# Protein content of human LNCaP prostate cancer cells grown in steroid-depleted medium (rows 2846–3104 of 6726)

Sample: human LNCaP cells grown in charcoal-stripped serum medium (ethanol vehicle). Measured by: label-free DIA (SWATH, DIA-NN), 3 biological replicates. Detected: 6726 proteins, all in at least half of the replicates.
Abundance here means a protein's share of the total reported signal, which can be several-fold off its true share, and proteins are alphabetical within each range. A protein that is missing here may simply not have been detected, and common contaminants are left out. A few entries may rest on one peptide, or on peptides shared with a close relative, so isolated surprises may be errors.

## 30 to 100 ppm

* AAGAB
* ABCB7
* ABCD1
* ABI1
* ACAD8
* ACP2
* ACSM3
* ADGB
* AGPAT1
* AIG1
* ALG13
* ALG3
* ALKBH5
* ANKFY1
* AP3M1
* ARFGAP1
* ARHGEF7
* ASF1B
* ASH2L
* ATAD2
* ATP6V0A1
* ATPAF2
* ATXN2
* ATXN3
* BAG3
* BCKDK
* BCL2L13
* BNIP1
* BOLA1
* BRAF
* BSCL2
* BTAF1
* C8orf33
* CANT1
* CASK
* CCDC25
* CCNK
* CD46
* CGGBP1
* CHAMP1
* CHEK2
* CHMP4A
* CHP1
* CLDN7
* CLGN
* CMC2
* CNOT2
* CNOT3
* COG1
* COG4
* COG6
* CPPED1
* CPSF2
* CRELD2
* CRNKL1
* CUSTOS
* DDX50
* DENND10P1/DENND10
* DIDO1
* DLG1
* DLGAP5
* DNAJC11
* DPP9
* DTD1
* DTX3L
* EEA1
* EEFSEC
* ELOVL7
* EPS15
* ERAL1
* ERBB2
* ERGIC2
* ERGIC3
* ESRP1
* FAM169A
* FANCI
* FLAD1
* GAK
* GAPVD1
* GATAD2A
* GATAD2B
* GIT1
* GLG1
* GLTP
* GNL1
* GOLPH3L
* GPATCH4
* GPHN
* GPR158
* GPR89A/GPR89B
* GRWD1
* GSTT1
* GTF2B
* GTF2E1
* GTF3C3
* GTPBP1
* HACL1
* HID1
* HINT3
* HMGCS1
* HMGN1
* HOOK1
* HSD17B7
* HSPA13
* IK
* IMP4
* ISCA1
* ISCU
* JTB
* KAT2A
* KEAP1
* KIF22
* KIF2A
* KNOP1
* KPNA3
* LAMB2
* LGALS8
* LSS
* LTV1
* LYSMD2
* MANEA
* MAP2K4
* MARK2
* MCU
* METTL1
* MGMT
* MGST3
* MKKS
* MLF2
* MLLT1
* MMS19
* MORC2
* MORF4L2
* MPC2
* MRI1
* MRPS21
* MRPS30
* MRPS35
* MT-ND6
* MTA1
* MTHFS
* MTMR6
* MVK
* MYO9B
* NAGK
* NAGLU
* NCAPG
* NDUFAF1
* NELFB
* NELFE
* NFKB1
* NFU1
* NHSL3
* NIF3L1
* NKRF
* NLRP2
* NOL7
* NRM
* NSUN4
* NUDCD3
* NUDT1
* NUMB
* NUP188
* OAS3
* PARP2
* PCM1
* PEX5
* PIGS
* PIK3R1
* PLOD3
* PMS2
* PNO1
* POLA2
* POLD2
* POLD3
* POLR1B
* POLR1E
* POLR2C
* POLR2G
* POLR3A
* PPFIBP2
* PPIL4
* PPP2R1B
* PPP2R5C
* PPP4R3A
* PTK2
* PTK2B
* PTPMT1
* PTPN2
* PTRHD1
* PVR
* RAB22A
* RAB29
* RAB32
* RAB3B
* RABEPK
* RAP1BL/RAP1B
* RBBP5
* RHBDD2
* RHEB
* RIMS1
* RNASEH2B
* RNMT
* ROCK2
* RPAP3
* RPF1
* RPL37
* RPS4Y1
* RTKN
* SAT2
* SCRIB
* SEC24B
* SENP3
* SEPHS2
* SFXN4
* SHROOM2
* SIN3A
* SLAIN2
* SLBP
* SLC4A2
* SLX9
* SMAP2
* SPCS1
* STAM
* STAP2
* STARD10
* STX5
* STX7
* STXBP3
* SUGP2
* SURF1
* TARS2
* THEM4
* TMED8
* TMEM126A
* TMEM147
* TMEM201
* TNFRSF10B
* TOP3A
* TP53I11
* TRIP13
* TRMT5
* TTC4
* TUBGCP3
* UBE2H
* UBR4
* UQCC5
* VARS2
* WDR70
* XPC
* XPO4
* XRCC1
* YEATS4
* YIPF3
* ZC3H11A
* ZC3HC1
* ZNF511
* ZNF787
* ZNRD2